## T-complex protein 1 subunit gamma (CCT3) in Felis catus

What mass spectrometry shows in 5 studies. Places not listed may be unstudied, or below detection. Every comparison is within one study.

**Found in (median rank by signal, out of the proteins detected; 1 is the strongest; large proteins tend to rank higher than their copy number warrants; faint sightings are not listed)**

• renal cortex [rank 97 of 2600 (1 study)]
• renal medulla [rank 120 of 2400 (1 study)]
• brain [rank 120 of 1300 (1 study)]
• oocytes [rank 200 of 3200 (1 study)]
• skeletal muscle [rank 1100 of 2100 (1 study)]
• connective tissue [rank 1100 of 1800 (1 study)]
• blood serum [rank 1000 of 1600 (1 study)]